**Candida albicans WBP1 Dolichyl-diphosphooligosaccharide--protein glycosyltransferase subunit WBP1 [A0A1D8PF22]**

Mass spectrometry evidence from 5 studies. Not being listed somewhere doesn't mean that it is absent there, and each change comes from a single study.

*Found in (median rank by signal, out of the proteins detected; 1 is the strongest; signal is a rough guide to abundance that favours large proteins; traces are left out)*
• cultured cells  no. 650 of 3600 (3 studies, 440 to 1300)
• bone marrow-derived macrophages (Mus musculus with Candida albicans)  no. 2400 of 9300 (1 study)

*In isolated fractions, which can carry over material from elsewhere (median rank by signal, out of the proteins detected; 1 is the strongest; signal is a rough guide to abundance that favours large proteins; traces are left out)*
• cultured cells, mitochondria  no. 280 of 2000 (1 study)

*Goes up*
• Candida albicans SC5314 cells; Lee medium vs YNB minimal medium: 2.3x (n=4)